Human HEK293T cells overexpressing Flag-tagged ceramide synthase 6 versus empty-vector control

HEK293T cells were transfected for 48 hours with Flag-tagged human ceramide synthase 6 (CerS6) or with the empty pcDNA vector. CerS6 is one of six mammalian ceramide synthases and prefers C16:0 acyl-CoA. Its overexpression raises C16 ceramide and dihydroceramide and lowers very-long-chain ceramides. The comparison shows how the cellular proteome responds to this shift in sphingolipid synthesis.

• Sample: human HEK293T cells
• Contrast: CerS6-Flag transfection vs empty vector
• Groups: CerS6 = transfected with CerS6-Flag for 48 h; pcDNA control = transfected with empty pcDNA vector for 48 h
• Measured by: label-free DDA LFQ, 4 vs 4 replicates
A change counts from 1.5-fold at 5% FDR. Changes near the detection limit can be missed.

Of 5782 proteins compared, 42 were higher and 26 lower in “CerS6” than in “pcDNA control”.

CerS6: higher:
symbol	protein name	fold change	consistent replicates
CERS6	Ceramide synthase 6	85x	4/4
TOMM5	Mitochondrial import receptor subunit TOM5 homolog	4x	4/4
SSNA1	Microtubule nucleation factor SSNA1	3.5x	4/4
MRPL52	Large ribosomal subunit protein mL52	2.7x	4/4
MBTD1	MBT domain-containing protein 1	2.5x	4/4
PFDN6	Prefoldin subunit 6	2.3x	4/4
ATP5MC1/ATP5MC2/ATP5MC3	ATP synthase F(0) complex subunit C1, mitochondrial	2.2x	2/2
GNG5	Guanine nucleotide-binding protein G(I)/G(S)/G(O) subunit gamma-5	2.1x	4/4
LYRM2	LYR motif-containing protein 2	2.1x	4/4
ATP5PF	ATP synthase peripheral stalk subunit F6, mitochondrial	2.1x	4/4
COA3	Cytochrome c oxidase assembly factor 3 homolog, mitochondrial	2x	4/4
TIMM10B	Mitochondrial import inner membrane translocase subunit Tim10 B	2x	4/4
ITGB5	Integrin beta-5	2x	2/2
GNG12	Guanine nucleotide-binding protein G(I)/G(S)/G(O) subunit gamma-12	1.9x	4/4
MT-CYB	Cytochrome b	1.9x	4/4
NDUFB1	NADH dehydrogenase [ubiquinone] 1 beta subcomplex subunit 1	1.9x	4/4
ATP5ME	ATP synthase F(0) complex subunit e, mitochondrial	1.9x	4/4
BLOC1S1	Biogenesis of lysosome-related organelles complex 1 subunit 1	1.8x	4/4
COX7A2	Cytochrome c oxidase subunit 7A2, mitochondrial	1.8x	4/4
UQCR10	Cytochrome b-c1 complex subunit 9	1.8x	4/4
PXMP2	Peroxisomal membrane protein 2	1.8x	4/4
TRAM1	Translocating chain-associated membrane protein 1	1.7x	4/4
ATP5MK	ATP synthase F(0) complex subunit k, mitochondrial	1.7x	4/4
TIMM13	Mitochondrial import inner membrane translocase subunit Tim13	1.7x	4/4
MXRA7	Matrix-remodeling-associated protein 7	1.7x	4/4
PFDN1	Prefoldin subunit 1	1.7x	4/4
GOLT1B	Vesicle transport protein GOT1B	1.7x	4/4
MFSD5	Molybdate-anion transporter	1.6x	4/4
DIABLO	Diablo IAP-binding mitochondrial protein	1.6x	4/4
COA4	Cytochrome c oxidase assembly factor 4 homolog, mitochondrial	1.6x	4/4
MGST1	Microsomal glutathione S-transferase 1	1.6x	4/4
COX6C	Cytochrome c oxidase subunit 6C	1.6x	4/4
NDUFB4	NADH dehydrogenase [ubiquinone] 1 beta subcomplex subunit 4	1.6x	4/4
COX15	Heme A synthase COX15	1.6x	4/4
TIMM17A	Mitochondrial import inner membrane translocase subunit Tim17-A	1.6x	4/4
TOMM7	Mitochondrial import receptor subunit TOM7 homolog	1.6x	4/4
MT-ATP6	ATP synthase F(0) complex subunit a	1.6x	4/4
PFDN5	Prefoldin subunit 5	1.5x	4/4
SLC37A4	Glucose-6-phosphate exchanger SLC37A4	1.5x	4/4
COX7C	Cytochrome c oxidase subunit 7C, mitochondrial	1.5x	4/4
SMIM20	Small integral membrane protein 20	1.5x	4/4
SDHC	Succinate dehydrogenase cytochrome b560 subunit, mitochondrial	1.5x	4/4

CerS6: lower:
gene name	protein	fold change	consistent replicates
MAD1L1	Mitotic spindle assembly checkpoint protein MAD1	2.6x	4/4
COG5	Conserved oligomeric Golgi complex subunit 5	2.1x	4/4
ZHX3	Zinc fingers and homeoboxes protein 3	2.1x	4/4
FAM169A	Soluble lamin-associated protein of 75 kDa	2x	4/4
ZHX2	Zinc fingers and homeoboxes protein 2	2x	4/4
ARID3A	AT-rich interactive domain-containing protein 3A	1.9x	4/4
MTFR1L	Mitochondrial fission regulator 1-like	1.8x	4/4
SETDB1	Histone-lysine N-methyltransferase SETDB1	1.8x	4/4
COG8	Conserved oligomeric Golgi complex subunit 8	1.8x	4/4
PPP1R21	Protein phosphatase 1 regulatory subunit 21	1.7x	4/4
ZHX1	Zinc fingers and homeoboxes protein 1	1.7x	4/4
RBIS	Ribosomal biogenesis factor	1.7x	4/4
GOLGA4	Golgin subfamily A member 4	1.7x	4/4
ZC3HC1	Zinc finger C3HC-type protein 1	1.6x	4/4
NRF1	Nuclear respiratory factor 1	1.6x	4/4
COG4	Conserved oligomeric Golgi complex subunit 4	1.6x	4/4
COG7	Conserved oligomeric Golgi complex subunit 7	1.6x	4/4
SUMO2	Small ubiquitin-related modifier 2	1.6x	4/4
C11orf98	Uncharacterized protein C11orf98	1.6x	4/4
PCF11	Pre-mRNA cleavage complex 2 protein Pcf11	1.6x	4/4
GCC2	GRIP and coiled-coil domain-containing protein 2	1.6x	4/4
ZMYM2	Zinc finger MYM-type protein 2	1.6x	4/4
TPR	Nucleoprotein TPR	1.6x	4/4
FYCO1	FYVE and coiled-coil domain-containing protein 1	1.6x	4/4
ATF7IP	Activating transcription factor 7-interacting protein 1	1.5x	4/4
TMPO	Lamina-associated polypeptide 2, isoform alpha	1.5x	4/4

Several subunits of the conserved oligomeric Golgi (COG) complex (COG4, COG5, COG7, COG8), as well as the golgins GOLGA4 and GCC2, are lower. The zinc-finger homeobox repressors ZHX1, ZHX2 and ZHX3 are also lower. Many small mitochondrial proteins are higher, including ATP synthase, cytochrome oxidase and import-machinery subunits, although each change is modest.